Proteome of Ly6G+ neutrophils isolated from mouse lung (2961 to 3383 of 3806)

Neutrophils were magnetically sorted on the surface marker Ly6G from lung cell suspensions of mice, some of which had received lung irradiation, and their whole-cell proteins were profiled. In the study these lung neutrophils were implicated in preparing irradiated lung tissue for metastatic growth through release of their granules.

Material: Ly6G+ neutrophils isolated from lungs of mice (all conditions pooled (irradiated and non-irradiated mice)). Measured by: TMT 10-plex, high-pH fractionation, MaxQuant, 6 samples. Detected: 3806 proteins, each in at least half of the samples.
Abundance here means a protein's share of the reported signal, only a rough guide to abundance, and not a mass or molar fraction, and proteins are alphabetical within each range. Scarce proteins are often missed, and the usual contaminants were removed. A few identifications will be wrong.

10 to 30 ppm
- 1810009N02Rik Uncharacterized protein [Q9D927]
- Aarsd1 Alanyl-tRNA editing protein Aarsd1 [Q3THG9]
- Aatk Serine/threonine-protein kinase LMTK1 [Q80YE4]
- Abcb1a/Abcb4/Abcb1b ATP-dependent translocase ABCB1 [P21447]
- Abcb7 Iron-sulfur clusters transporter ABCB7, mitochondrial [Q61102]
- Abhd14b Putative protein-lysine deacylase ABHD14B [Q8VCR7]
- Acp2 Lysosomal acid phosphatase [P24638]
- Ago1/Ago3/Ago4 Protein argonaute-1 [Q8CJG1]
- Ap1s2 AP-1 complex subunit sigma-2 [Q9DB50]
- Arf5 ADP-ribosylation factor 5 [P84084]
- Arhgef11 Rho guanine nucleotide exchange factor 11 [Q68FM7]
- Arid3a AT-rich interactive domain-containing protein 3A [Q62431]
- Arl1 ADP-ribosylation factor-like protein 1 [P61211]
- Asns Asparagine synthetase [glutamine-hydrolyzing] [Q61024]
- Atg12 Ubiquitin-like protein ATG12 [Q9CQY1]
- Atp2b4 Plasma membrane calcium-transporting ATPase 4 [Q6Q477]
- Atrx Transcriptional regulator ATRX [Q61687]
- B4galnt1 Beta-1,4 N-acetylgalactosaminyltransferase 1 [Q09200]
- Ccdc93 Coiled-coil domain-containing protein 93 [Q7TQK5]
- Chst12 Carbohydrate sulfotransferase 12 [Q99LL3]
- Cldn18 Claudin-18 [P56857]
- Clec10a C-type lectin domain family 10 member A [P49300]
- Cog7 Conserved oligomeric Golgi complex subunit 7 [Q3UM29]
- Commd8 COMM domain-containing protein 8 [Q9CZG3]
- Cpsf4 Cleavage and polyadenylation specificity factor subunit 4 [Q8BQZ5]
- Csnk1g2/Csnk1g3/Csnk1g1 Casein kinase I isoform gamma-2 [Q8BVP5]
- Cul4a Cullin-4A [Q3TCH7]
- Dapk2 Death-associated protein kinase 2 [Q8VDF3]
- Ddx27 Probable ATP-dependent RNA helicase DDX27 [Q921N6]
- Derpc Decreased expression in renal and prostate cancer protein [P0CG14]
- Dgkh Diacylglycerol kinase eta [D3YXJ0]
- Dhx29 ATP-dependent RNA helicase DHX29 [Q6PGC1]
- Dnajc1 DnaJ homolog subfamily C member 1 [Q61712]
- Dock10 Dedicator of cytokinesis protein 10 [Q8BZN6]
- Dop1b Protein DOP1B [Q3UHQ6]
- Drg1 Developmentally-regulated GTP-binding protein 1 [P32233]
- Epn1 Epsin-1 [Q80VP1]
- Exoc6 Exocyst complex component 6 [Q8R313]
- Exosc8 Exosome complex component RRP43 [Q9D753]
- Fam114a2 Protein FAM114A2 [Q8VE88]
- Fbxo6 F-box only protein 6 [Q9QZN4]
- Fbxw11/Btrc F-box/WD repeat-containing protein 11 [Q5SRY7]
- Fgb Fibrinogen beta chain [Q8K0E8]
- gag-pol Putative gag-pol protein [Q1W5W7]
- Golga2 Golgin subfamily A member 2 [Q921M4]
- Golph3 Golgi phosphoprotein 3 [Q9CRA5]
- Gosr1 Golgi SNAP receptor complex member 1 [O88630]
- Gpkow G-patch domain and KOW motifs-containing protein [Q56A08]
- Gtf2a2 Transcription initiation factor IIA subunit 2 [Q80ZM7]
- Gtf2e2 General transcription factor IIE subunit 2 [Q9D902]
- Gtf2f2 General transcription factor IIF subunit 2 [Q8R0A0]
- Hccs Holocytochrome c-type synthase [P53702]
- Hsdl1 Inactive hydroxysteroid dehydrogenase-like protein 1 [Q8BTX9]
- Ifih1 Interferon-induced helicase C domain-containing protein 1 [Q8R5F7]
- Ing1 Inhibitor of growth protein 1 [Q9QXV3]
- Ints1 Integrator complex subunit 1 [Q6P4S8]
- Ints5 Integrator complex subunit 5 [Q8CHT3]
- Irf2 Interferon regulatory factor 2 [P23906]
- Itpr1 Inositol 1,4,5-trisphosphate-gated calcium channel ITPR1 [P11881]
- Jcad Junctional cadherin 5-associated protein [Q5DTX6]
- Larp4 La-related protein 4 [Q8BWW4]
- Lcmt2 tRNA wybutosine-synthesizing protein 4 [Q8BYR1]
- Lmtk2 Serine/threonine-protein kinase LMTK2 [Q3TYD6]
- Mad1l1 Mitotic spindle assembly checkpoint protein MAD1 [Q9WTX8]
- Man2b2 Epididymis-specific alpha-mannosidase [O54782]
- Map4k2 Mitogen-activated protein kinase kinase kinase kinase 2 [Q61161]
- Mbd1 Methyl-CpG-binding domain protein 1 [Q9Z2E2]
- Mcmbp Mini-chromosome maintenance complex-binding protein [Q8R3C0]
- Mettl26 Methyltransferase-like 26 [Q9DCS2]
- Mndal Myeloid cell nuclear differentiation antigen-like protein [D0QMC3]
- Mroh1 Maestro heat-like repeat-containing protein family member 1 [E0CZ22]
- Mrpl3 Large ribosomal subunit protein uL3m [Q99N95]
- Mug1/Mug2 Murinoglobulin-1 [P28665]
- Mycbp c-Myc-binding protein [Q9EQS3]
- Ncbp2 Nuclear cap-binding protein subunit 2 [Q9CQ49]
- Ndel1 Nuclear distribution protein nudE-like 1 [Q9ERR1]
- Nelfcd Negative elongation factor D [Q922L6]
- Nelfe Negative elongation factor E [P19426]
- Nemp1 Nuclear envelope integral membrane protein 1 [Q6ZQE4]
- Nop9 Nucleolar protein 9 [Q8BMC4]
- Npl N-acetylneuraminate lyase [Q9DCJ9]
- Nqo1 NAD(P)H dehydrogenase [quinone] 1 [Q64669]
- Nsdhl Sterol-4-alpha-carboxylate 3-dehydrogenase, decarboxylating [Q9R1J0]
- Nubp1 Cytosolic Fe-S cluster assembly factor NUBP1 [Q9R060]
- Olr1 Oxidized low-density lipoprotein receptor 1 [Q9EQ09]
- Oxr1 Oxidation resistance protein 1 [Q4KMM3]
- Papola Poly(A) polymerase alpha [Q61183]
- Pdcd10 Programmed cell death protein 10 [Q8VE70]
- Pex19 Peroxisomal biogenesis factor 19 [Q8VCI5]
- Pfkl ATP-dependent 6-phosphofructokinase, liver type [P12382]
- Pggt1b Geranylgeranyl transferase type-1 subunit beta [Q8BUY9]
- Phka2 Phosphorylase b kinase regulatory subunit alpha, liver isoform [Q8BWJ3]
- Pira11 Paired-Ig-like receptor A11 [Q3ZB55]
- Pla2g15 Lysosomal phospholipase A and acyltransferase [Q8VEB4]
- Pltp Phospholipid transfer protein [P55065]
- Pnpla7 Patatin-like phospholipase domain-containing protein 7 [A2AJ88]
- Ppp2cb Serine/threonine-protein phosphatase 2A catalytic subunit beta isoform [P62715]
- Ppp4c Serine/threonine-protein phosphatase 4 catalytic subunit [P97470]
- Prkca Protein kinase C alpha type [P20444]
- Prkrip1 PRKR-interacting protein 1 [Q9CWV6]
- Psd4 PH and SEC7 domain-containing protein 4 [Q8BLR5]
- Pttg1ip Pituitary tumor-transforming gene 1 protein-interacting protein [Q8R143]
- Qki KH domain-containing RNA-binding protein QKI [Q9QYS9]
- Qrich1 Transcriptional regulator QRICH1 [Q3UA37]
- Rab12 Ras-related protein Rab-12 [P35283]
- Rab27b Ras-related protein Rab-27B [Q99P58]
- Rabac1 Prenylated Rab acceptor protein 1 [Q9Z0S9]
- Rabep2 Rab GTPase-binding effector protein 2 [Q91WG2]
- Ranbp9 Ran-binding protein 9 [P69566]
- Rassf5 Ras association domain-containing protein 5 [Q5EBH1]
- Rbck1 RanBP-type and C3HC4-type zinc finger-containing protein 1 [Q9WUB0]
- Rfc4 Replication factor C subunit 4 [Q99J62]
- Rgs3 Regulator of G-protein signaling 3 [Q9DC04]
- Rhob Rho-related GTP-binding protein RhoB [P62746]
- Rhot1 Mitochondrial Rho GTPase 1 [Q8BG51]
- Rmdn1 Regulator of microtubule dynamics protein 1 [Q9DCV4]
- Rnaseh2c Ribonuclease H2 subunit C [Q9CQ18]
- Scfd1 Sec1 family domain-containing protein 1 [Q8BRF7]
- Scrib/Lrrc1 Protein scribble homolog [Q80U72]
- Shc1 SHC-transforming protein 1 [P98083]
- Siglec5 Sialic acid-binding Ig-like lectin 5 [Q920G3]
- Smc1b Structural maintenance of chromosomes protein 1B [Q920F6]
- Smpd4 Sphingomyelin phosphodiesterase 4 [Q6ZPR5]
- Sort1 Sortilin [Q6PHU5]
- Stx2 Syntaxin-2 [Q00262]
- Stxbp1 Syntaxin-binding protein 1 [O08599]
- Surf4 Surfeit locus protein 4 [Q64310]
- Synj2bp Synaptojanin-2-binding protein [Q9D6K5]
- Taf5 Transcription initiation factor TFIID subunit 5 [Q8C092]
- Tbc1d5 TBC1 domain family member 5 [Q80XQ2]
- Tbc1d8 TBC1 domain family member 8 [Q9Z1A9]
- Tbc1d8b TBC1 domain family member 8B [A3KGB4]
- Tbl2 Transducin beta-like protein 2 [Q9R099]
- Thy1 Thy-1 membrane glycoprotein [P01831]
- Tinagl1 Tubulointerstitial nephritis antigen-like [Q99JR5]
- Tiprl TIP41-like protein [Q8BH58]
- Tmcc3 Transmembrane and coiled-coil domain protein 3 [Q8R310]
- Tmtc3 Protein O-mannosyl-transferase TMTC3 [Q8BRH0]
- Tnpo2 Transportin-2 [Q99LG2]
- Tomm5 Mitochondrial import receptor subunit TOM5 homolog [B1AXP6]
- Trappc2l Trafficking protein particle complex subunit 2-like protein [Q9JME7]
- Trem3 Triggering receptor expressed on myeloid cells 3 [Q9JKE1]
- Trip10 Cdc42-interacting protein 4 [Q8CJ53]
- Tsfm Elongation factor Ts, mitochondrial [Q9CZR8]
- Ube2g2 Ubiquitin-conjugating enzyme E2 G2 [P60605]
- Ubxn7 UBX domain-containing protein 7 [Q6P5G6]
- Usp19 Ubiquitin carboxyl-terminal hydrolase 19 [Q3UJD6]
- Vipas39 Spermatogenesis-defective protein 39 homolog [Q8BGQ1]
- Vps53 Vacuolar protein sorting-associated protein 53 homolog [Q8CCB4]
- Vrk3 Serine/threonine-protein kinase VRK3 [Q8K3G5]
- Vwa8 von Willebrand factor A domain-containing protein 8 [Q8CC88]
- Zbtb7b Zinc finger and BTB domain-containing protein 7B [Q64321]

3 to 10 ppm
- Abcd2 ATP-binding cassette sub-family D member 2 [Q61285]
- Abcf3 ATP-binding cassette sub-family F member 3 [Q8K268]
- Acat2 Acetyl-CoA acetyltransferase, cytosolic [Q8CAY6]
- Acot8 Acyl-coenzyme A thioesterase 8 [P58137]
- Adam19 Disintegrin and metalloproteinase domain-containing protein 19 [O35674]
- Agfg2 Arf-GAP domain and FG repeat-containing protein 2 [Q80WC7]
- Agpat1 1-acyl-sn-glycerol-3-phosphate acyltransferase alpha [O35083]
- Ahnak2 [F7CVJ5]
- Akt2 RAC-beta serine/threonine-protein kinase [Q60823]
- Ap1g2 AP-1 complex subunit gamma-like 2 [O88512]
- Arhgap27 Rho GTPase-activating protein 27 [A2AB59]
- Arid1b AT-rich interactive domain-containing protein 1B [E9Q4N7]
- Arih2 E3 ubiquitin-protein ligase ARIH2 [Q9Z1K6]
- Armc8 Armadillo repeat-containing protein 8 [Q9DBR3]
- Asf1b Histone chaperone ASF1B [Q9DAP7]
- Atad2b ATPase family, AAA domain containing 2B [E9Q166]
- Atg16l1 Autophagy-related protein 16-1 [Q8C0J2]
- Atp11c Phospholipid-transporting ATPase 11C [Q9QZW0]
- Atp1a2 Sodium/potassium-transporting ATPase subunit alpha-2 [Q6PIE5]
- Atp1a3 Sodium/potassium-transporting ATPase subunit alpha-3 [Q6PIC6]
- Atp6v1f V-type proton ATPase subunit F [Q9D1K2]
- Auh Methylglutaconyl-CoA hydratase, mitochondrial [Q9JLZ3]
- B3GNT2 N-acetyllactosaminide beta-1,3-N-acetylglucosaminyltransferase 2 [Q9Z222]
- Bag1 BAG family molecular chaperone regulator 1 [Q60739]
- Bag2 BAG family molecular chaperone regulator 2 [Q91YN9]
- Bcap29 B-cell receptor-associated protein 29 [Q61334]
- Bcl7c B-cell CLL/lymphoma 7 protein family member C [O08664]
- Bmp2k BMP-2-inducible protein kinase [Q91Z96]
- Braf Serine/threonine-protein kinase B-raf [P28028]
- Brd4 Bromodomain-containing protein 4 [Q9ESU6]
- Bri3bp BRI3-binding protein [Q8BXV2]
- Ccdc25 Coiled-coil domain-containing protein 25 [Q78PG9]
- Cd200 OX-2 membrane glycoprotein [O54901]
- Cdc42bpg Serine/threonine-protein kinase MRCK gamma [Q80UW5]
- Cdk12 Cyclin-dependent kinase 12 [Q14AX6]
- Celf1 CUGBP Elav-like family member 1 [P28659]
- Chchd6 MICOS complex subunit Mic25 [Q91VN4]
- Chdh Choline dehydrogenase, mitochondrial [Q8BJ64]
- Chkb Choline/ethanolamine kinase [O55229]
- Chtop Chromatin target of PRMT1 protein [Q9CY57]
- Ciao3 Cytosolic iron-sulfur assembly component 3 [Q7TMW6]
- Clasp2 CLIP-associating protein 2 [Q8BRT1]
- Clybl Citramalyl-CoA lyase, mitochondrial [Q8R4N0]
- Cnot1 CCR4-NOT transcription complex subunit 1 [Q6ZQ08]
- Cnp 2',3'-cyclic-nucleotide 3'-phosphodiesterase [P16330]
- Cnpy4 Protein canopy homolog 4 [Q8BQ47]
- Coa3 Cytochrome c oxidase assembly factor 3 homolog, mitochondrial [Q9D2R6]
- Cog2 Conserved oligomeric Golgi complex subunit 2 [Q921L5]
- Commd9 COMM domain-containing protein 9 [Q8K2Q0]
- Cops6 COP9 signalosome complex subunit 6 [O88545]
- Cpd Carboxypeptidase D [O89001]
- Cpsf7 Cleavage and polyadenylation specificity factor subunit 7 [Q8BTV2]
- Creld1 Protein disulfide isomerase Creld1 [Q91XD7]
- Crocc2 Ciliary rootlet coiled-coil protein 2 [F6XLV1]
- Cst7 Cystatin-F [O89098]
- Ctr9 RNA polymerase-associated protein CTR9 homolog [Q62018]
- Cttnbp2nl CTTNBP2 N-terminal-like protein [Q99LJ0]
- Cul5 Cullin-5 [Q9D5V5]
- Cxxc1 CXXC-type zinc finger protein 1 [Q9CWW7]
- Czib CXXC motif containing zinc binding protein [Q8BHG2]
- Dbn1 Drebrin [Q9QXS6]
- Dffa DNA fragmentation factor subunit alpha [O54786]
- Dgat1 Diacylglycerol O-acyltransferase 1 [Q9Z2A7]
- Dgkg Diacylglycerol kinase gamma [Q91WG7]
- Dnmbp Dynamin-binding protein [Q6TXD4]
- Dock7 Dedicator of cytokinesis protein 7 [Q8R1A4]
- Dpm3 Dolichol-phosphate mannosyltransferase subunit 3 [Q9D1Q4]
- Dtx3l E3 ubiquitin-protein ligase DTX3L [Q3UIR3]
- Ebna1bp2 Probable rRNA-processing protein EBP2 [Q9D903]
- Eefsec Selenocysteine-specific elongation factor [Q9JHW4]
- Eif2b1 Translation initiation factor eIF2B subunit alpha [Q99LC8]
- Eif4a2 Eukaryotic initiation factor 4A-II [P10630]
- Elmo2 Engulfment and cell motility protein 2 [Q8BHL5]
- Emc4 ER membrane protein complex subunit 4 [Q9CZX9]
- Exosc10 Exosome complex component 10 [P56960]
- Fam76b Protein FAM76B [Q80XP8]
- Fhip2a FHF complex subunit HOOK interacting protein 2A [Q8CDM8]
- Fnbp1l Formin-binding protein 1-like [Q8K012]
- gag Gag protein [Q7TQ39]
- Gbp1 Guanylate-binding protein 1 [Q01514]
- Gid8 Glucose-induced degradation protein 8 homolog [Q9D7M1]
- Gmeb2 Glucocorticoid modulatory element-binding protein 2 [P58929]
- Gng2 Guanine nucleotide-binding protein G(I)/G(S)/G(O) subunit gamma-2 [P63213]
- Gon7 EKC/KEOPS complex subunit GON7 [P0C8B4]
- Gpatch11 G patch domain-containing protein 11 [Q3UFS4]
- Gpc1 Glypican-1 [Q9QZF2]
- Gpsm3 G-protein-signaling modulator 3 [Q3U1Z5]
- Grk6 G protein-coupled receptor kinase 6 [O70293]
- Gsk3a Glycogen synthase kinase-3 alpha [Q2NL51]
- Gstt2 Glutathione S-transferase theta-2 [Q61133]
- Gtf2e1 General transcription factor IIE subunit 1 [Q9D0D5]
- Gtpbp4 GTP-binding protein 4 [Q99ME9]
- H1f10 H1 histone family, member X [Q80ZM5]
- Hat1 Histone acetyltransferase type B catalytic subunit [Q8BY71]
- Hm13 Signal peptide peptidase [Q9D8V0]
- Hmbs Porphobilinogen deaminase [P22907]
- Hpx Hemopexin [Q91X72]
- Hspa14 Heat shock 70 kDa protein 14 [Q99M31]
- Idi1 Isopentenyl-diphosphate Delta-isomerase 1 [P58044]
- Il1rap Interleukin-1 receptor accessory protein [Q61730]
- Ing5 Inhibitor of growth protein 5 [Q9D8Y8]
- Inpp4a Type I inositol 3,4-bisphosphate 4-phosphatase [Q3UEQ1]
- Inpp5a Inositol polyphosphate-5-phosphatase A [Q7TNC9]
- Inppl1 Phosphatidylinositol 3,4,5-trisphosphate 5-phosphatase 2 [Q6P549]
- Ints10 Integrator complex subunit 10 [Q8K2A7]
- Ints4 Integrator complex subunit 4 [Q8CIM8]
- Isca2 Iron-sulfur cluster assembly 2 homolog, mitochondrial [Q9DCB8]
- Isg20l2 Interferon-stimulated 20 kDa exonuclease-like 2 [Q3U1G5]
- Jpt2 Jupiter microtubule associated homolog 2 [Q6PGH2]
- Jund/Jun Transcription factor JunD [P15066]
- Kdm3b Lysine-specific demethylase 3B [Q6ZPY7]
- Khnyn Protein KHNYN [Q80U38]
- Kifc1 Kinesin-like protein KIFC1 [Q9QWT9]
- Kntc1 Kinetochore-associated protein 1 [Q8C3Y4]
- Kpna6 Importin subunit alpha-7 [O35345]
- Ldlrap1 Low density lipoprotein receptor adapter protein 1 [Q8C142]
- Lrch1 Leucine-rich repeat and calponin homology domain-containing protein 1 [P62046]
- Lzic Protein LZIC [Q8K3C3]
- Mat2b Methionine adenosyltransferase 2 subunit beta [Q99LB6]
- Mdm1 Nuclear protein MDM1 [Q9D067]
- Med4 Mediator of RNA polymerase II transcription subunit 4 [Q9CQA5]
- Mettl17 Ribosome assembly protein METTL17, mitochondrial [Q3U2U7]
- Mlst8 Target of rapamycin complex subunit LST8 [Q9DCJ1]
- Mrto4 mRNA turnover protein 4 homolog [Q9D0I8]
- Msh2 DNA mismatch repair protein Msh2 [P43247]
- Msh6 DNA mismatch repair protein Msh6 [P54276]
- Mtmr12 Myotubularin-related protein 12 [Q80TA6]
- Mtor Serine/threonine-protein kinase mTOR [Q9JLN9]
- Mydgf Myeloid-derived growth factor [Q9CPT4]
- Myh3 Myosin-3 [P13541]
- Myom2 Myomesin-2 [Q3UQS9]
- Nadk2 NAD kinase 2, mitochondrial [Q8C5H8]
- Ncapd2 Condensin complex subunit 1 [Q8K2Z4]
- Ndufa5 NADH dehydrogenase [ubiquinone] 1 alpha subcomplex subunit 5 [Q9CPP6]
- Ndufa7 NADH dehydrogenase [ubiquinone] 1 alpha subcomplex subunit 7 [Q9Z1P6]
- Ndufab1 Acyl carrier protein, mitochondrial [Q9CR21]
- Nedd4 E3 ubiquitin-protein ligase NEDD4 [P46935]
- Nedd4l E3 ubiquitin-protein ligase NEDD4-like [Q8CFI0]
- Nek7 Serine/threonine-protein kinase Nek7 [Q9ES74]
- Nemf Ribosome quality control complex subunit NEMF [Q8CCP0]
- Nfatc1 Nuclear factor of activated T-cells, cytoplasmic 1 [O88942]
- Ngly1 Peptide-N(4)-(N-acetyl-beta-glucosaminyl)asparagine amidase [Q9JI78]
- Nhp2 H/ACA ribonucleoprotein complex subunit 2 [Q9CRB2]
- Nifk MKI67 FHA domain-interacting nucleolar phosphoprotein [Q91VE6]
- Nop16 Nucleolar protein 16 [Q9CPT5]
- Notch2 Neurogenic locus notch homolog protein 2 [O35516]
- Nsd3 Histone-lysine N-methyltransferase NSD3 [Q6P2L6]
- Nubp2 Cytosolic Fe-S cluster assembly factor NUBP2 [Q9R061]
- Nudt16 U8 snoRNA-decapping enzyme [Q6P3D0]
- Nutf2 Nuclear transport factor 2 [P61971]
- Nxt1/Nxt2 NTF2-related export protein 1 [Q9QZV9]
- Oga Protein O-GlcNAcase [Q9EQQ9]
- Orai1 Calcium release-activated calcium channel protein 1 [Q8BWG9]
- Oxsm 3-oxoacyl-[acyl-carrier-protein] synthase, mitochondrial [Q9D404]
- Paip1 Polyadenylate-binding protein-interacting protein 1 [Q8VE62]
- Parp4 Protein mono-ADP-ribosyltransferase PARP4 [E9PYK3]
- Pcdh1 Protocadherin 1 [Q8CFX3]
- Pde4d 3',5'-cyclic-AMP phosphodiesterase 4D [Q01063]
- Pecr Peroxisomal trans-2-enoyl-CoA reductase [Q99MZ7]
- Pex14 Peroxisomal membrane protein PEX14 [Q9R0A0]
- Pex5 Peroxisomal targeting signal 1 receptor [O09012]
- Phf10 PHD finger protein 10 [Q9D8M7]
- Pigt GPI-anchor transamidase component PIGT [Q8BXQ2]
- Pik3ap1 Phosphoinositide 3-kinase adapter protein 1 [Q9EQ32]
- Pik3cg Phosphatidylinositol 4,5-bisphosphate 3-kinase catalytic subunit gamma isoform [Q9JHG7]
- Pin4 Peptidyl-prolyl cis-trans isomerase NIMA-interacting 4 [Q9CWW6]
- Plcb3 1-phosphatidylinositol 4,5-bisphosphate phosphodiesterase beta-3 [P51432]
- Plod1 Procollagen-lysine,2-oxoglutarate 5-dioxygenase 1 [Q9R0E2]
- Plxnc1 Plexin-C1 [Q9QZC2]
- Pnpo Pyridoxine-5'-phosphate oxidase [Q91XF0]
- Pola2 DNA polymerase alpha subunit B [P33611]
- Polr1c DNA-directed RNA polymerases I and III subunit RPAC1 [P52432]
- Polr2h DNA-directed RNA polymerases I, II, and III subunit RPABC3 [Q923G2]
- Ppp1r11 E3 ubiquitin-protein ligase PPP1R11 [Q8K1L5]
- Ppp1r3d Protein phosphatase 1 regulatory subunit [A2AJW4]
- Ppp1r8 Nuclear inhibitor of protein phosphatase 1 [Q8R3G1]
- Prcc Papillary Renal Cell carcinoma (Translocation-associated) [Q9EQC8]
- Prps2 Ribose-phosphate pyrophosphokinase 2 [Q9CS42]
- Psma2 Proteasome subunit alpha type-2 [P49722]
- Psmb5 Proteasome subunit beta type-5 [O55234]
- Pten Phosphatidylinositol 3,4,5-trisphosphate 3-phosphatase and dual-specificity protein phosphatase PTEN [O08586]
- Ptpn18 Tyrosine-protein phosphatase non-receptor type 18 [Q61152]
- Ptpn2 Tyrosine-protein phosphatase non-receptor type 2 [Q06180]
- Ptpn23 Tyrosine-protein phosphatase non-receptor type 23 [Q6PB44]
- Ptprm Receptor-type tyrosine-protein phosphatase mu [P28828]
- Pycr1/Pycr2 Pyrroline-5-carboxylate reductase 1, mitochondrial [Q922W5]
- Pym1 Partner of Y14 and mago [Q8CHP5]
- Rab28 Ras-related protein Rab-28 [Q99KL7]
- Rabgap1/Rabgap1l Rab GTPase-activating protein 1 [A2AWA9]
- Ralgapb Ral GTPase-activating protein subunit beta [Q8BQZ4]
- Rbbp6 E3 ubiquitin-protein ligase RBBP6 [P97868]
- Rbm27 RNA-binding protein 27 [Q5SFM8]
- Rhbdf2 Inactive rhomboid protein 2 [Q80WQ6]
- Rhof Rho-related GTP-binding protein RhoF [Q8BYP3]
- Ric8a Chaperone Ric-8A [Q3TIR3]
- Rit1 GTP-binding protein Rit1 [P70426]
- Rnaseh2b Ribonuclease H2 subunit B [Q80ZV0]
- Rnf213 E3 ubiquitin-protein ligase RNF213 [E9Q555]
- Saa3 Serum amyloid A-3 protein [P04918]
- Sccpdh Saccharopine dehydrogenase-like oxidoreductase [Q8R127]
- Sdf2l1 Stromal cell-derived factor 2-like protein 1 [Q9ESP1]
- Senp7 Sentrin-specific protease 7 [Q8BUH8]
- Setd3 Actin-histidine N-methyltransferase [Q91WC0]
- Sfswap Splicing factor, suppressor of white-apricot homolog [Q3USH5]
- Slain2 SLAIN motif-containing protein 2 [Q8CI08]
- Slc25a35 Solute carrier family 25 member 35 [Q5SWT3]
- Slc39a7 Zinc transporter SLC39A7 [Q31125]
- Slco4c1 Solute carrier organic anion transporter family member 4C1 [Q8BGD4]
- Slfn5 Schlafen family member 5 [Q8CBA2]
- Slpi Antileukoproteinase [P97430]
- Smap Small acidic protein [Q9R0P4]
- Smarca2 SWI/SNF-related matrix-associated actin-dependent regulator of chromatin subfamily A member 2 [Q6DIC0]
- Sp1 Transcription factor Sp1 [O89090]
- Spin1 Spindlin-1 [Q61142]
- Sra1 Steroid receptor RNA activator 1 [Q80VJ2]
- Srgap2 SLIT-ROBO Rho GTPase-activating protein 2 [Q91Z67]
- Ssbp1 Single-stranded DNA-binding protein, mitochondrial [Q9CYR0]
- Stam Signal transducing adapter molecule 1 [P70297]
- Stard3 StAR-related lipid transfer protein 3 [Q61542]
- Stat5a Signal transducer and activator of transcription 5A [P42230]
- Stim1 Stromal interaction molecule 1 [P70302]
- Taco1 Translational activator of cytochrome c oxidase 1 [Q8K0Z7]
- Tax1bp1 Tax1-binding protein 1 homolog [Q3UKC1]
- Tbc1d13 TBC1 domain family member 13 [Q8R3D1]
- Tfip11 Tuftelin-interacting protein 11 [Q9ERA6]
- Tgfb1 Transforming growth factor beta-1 proprotein [P04202]
- Thoc5 THO complex subunit 5 homolog [Q8BKT7]
- Thoc7 THO complex subunit 7 homolog [Q7TMY4]
- Thumpd3 tRNA (guanine(6)-N(2))-methyltransferase THUMP3 [P97770]
- Timm10 Mitochondrial import inner membrane translocase subunit Tim10 [P62073]
- Tle1/Tle4 Transducin-like enhancer protein 1 [Q62440]
- Tlr2 Toll-like receptor 2 [Q9QUN7]
- Tma16 Translation machinery-associated protein 16 [Q9CR02]
- Tmem11 Transmembrane protein 11, mitochondrial [Q8BK08]
- Tmsb15l Thymosin beta 15b like [Q8C0W0]
- Tmx2 Thioredoxin-related transmembrane protein 2 [Q9D710]
- Tnfaip2 Tumor necrosis factor alpha-induced protein 2 [Q61333]
- Tnrc6b Trinucleotide repeat-containing gene 6B protein [Q8BKI2]
- Tns2 Tensin-2 [Q8CGB6]
- Tox4 TOX high mobility group box family member 4 [Q8BU11]
- Trappc6b Trafficking protein particle complex subunit 6B [Q9D289]
- Trim47 E3 ubiquitin-protein ligase TRIM47 [Q8C0E3]
- Trip11 Thyroid hormone receptor interactor 11 [E9Q512]
- Tspan14 Tetraspanin-14 [Q8QZY6]
- Ttc33 Tetratricopeptide repeat protein 33 [Q9D6K7]
- Tubg2/Tubg1 Tubulin gamma-2 chain [Q8VCK3]
- Ubash3a Ubiquitin-associated and SH3 domain-containing protein A [Q3V3E1]
- Ube2q1 Ubiquitin-conjugating enzyme E2 Q1 [Q7TSS2]
- Ube4b Ubiquitin conjugation factor E4 B [Q9ES00]
- Ubl4a Ubiquitin-like protein 4A [P21126]
- Umps Uridine 5'-monophosphate synthase [P13439]
- Unc13d Protein unc-13 homolog D [B2RUP2]
- Usp8 Ubiquitin carboxyl-terminal hydrolase 8 [Q80U87]
- Vps41 Vacuolar protein sorting-associated protein 41 homolog [Q5KU39]
- Vps51 Vacuolar protein sorting-associated protein 51 homolog [Q3UVL4]
- Washc1 WASH complex subunit 1 [Q8VDD8]
- Washc3 WASH complex subunit 3 [Q9CR27]
- Wdr44 WD repeat-containing protein 44 [Q6NVE8]
- Wdr91 WD repeat-containing protein 91 [Q7TMQ7]
- Wdsub1 WD repeat, SAM and U-box domain-containing protein 1 [Q9D0I6]
- Wtap Pre-mRNA-splicing regulator WTAP [Q9ER69]
- Xiap E3 ubiquitin-protein ligase XIAP [Q60989]
- Xpo5 Exportin-5 [Q924C1]
- Xrn1 5'-3' exoribonuclease 1 [P97789]
- Ybx1 Y-box-binding protein 1 [P62960]
- Zfp91 E3 ubiquitin-protein ligase ZFP91 [Q62511]
- Zmynd11 Zinc finger MYND domain-containing protein 11 [Q8R5C8]
- Znf143/Znf76 Zinc finger protein 143 [O70230]
- Znf326 DBIRD complex subunit ZNF326 [O88291]
- Znf800 Zinc finger protein 800 [Q0VEE6]
- Znf830 Zinc finger protein 830 [Q8R1N0]